Serum metabolites in male C57BL/6J mice: continuous isoflurane anesthesia versus cervical dislocation

Blood was taken from fasted adult male C57BL/6J mice either while they breathed isoflurane continuously under deep anesthesia or after cervical dislocation. Isoflurane is a volatile inhaled anesthetic. Serum metabolites were profiled by HILIC LC-MS in negative ion mode.

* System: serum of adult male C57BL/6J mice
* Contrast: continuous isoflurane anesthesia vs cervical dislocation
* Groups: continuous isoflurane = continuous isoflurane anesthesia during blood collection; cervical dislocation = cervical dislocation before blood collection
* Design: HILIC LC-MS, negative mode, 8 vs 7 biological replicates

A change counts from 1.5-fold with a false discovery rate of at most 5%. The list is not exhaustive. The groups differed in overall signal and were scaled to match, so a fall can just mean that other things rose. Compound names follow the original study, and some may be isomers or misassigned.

Of 64 compounds compared, 1 was higher and 15 lower in “continuous isoflurane” than in “cervical dislocation”.

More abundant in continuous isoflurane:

| Compound | Fold change |
| --- | --- |
| PS 38:4 | 2.5× |

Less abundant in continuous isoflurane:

| Compound | Fold change |
| --- | --- |
| Xanthine | 110× |
| Xanthosine | 34× |
| Succinic acid | 29× |
| Glutathione disulfide | 18× |
| Adenine | 17× |
| Glutathione | 6.3× |
| Uridine | 5.3× |
| Uracil | 4.7× |
| Hexose phosphate | 4.3× |
| Ribulose 5-phosphate or Ribose 5-phosphate | 4.2× |
| Glycerol 3-phosphate | 4.1× |
| Lactic acid | 3.4× |
| Malic acid | 2.3× |
| 2-Oxoglutaric acid | 2.2× |
| Glutamic acid | 1.5× |

Purine breakdown products (xanthine, xanthosine, adenine) and succinate are sharply lower in serum drawn under isoflurane. So are glutathione, its disulfide and phosphorylated sugars, which are normally held inside cells. Their higher levels after cervical dislocation likely combine post-mortem ischemic metabolism with leakage from cells or hemolysis.